## Solanum lycopersicum Vacuolar proton pump subunit B (LOC101244132)

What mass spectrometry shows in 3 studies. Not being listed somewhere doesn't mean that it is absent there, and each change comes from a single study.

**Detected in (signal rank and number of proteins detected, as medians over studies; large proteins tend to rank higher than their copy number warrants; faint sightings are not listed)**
- stamen — rank 55 of 2100 (1 study)
- leaf — rank 180 of 2100 (1 study)

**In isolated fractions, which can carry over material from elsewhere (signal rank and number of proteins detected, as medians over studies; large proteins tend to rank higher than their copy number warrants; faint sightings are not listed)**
- phloem exudate — rank 120 of 1900 (1 study)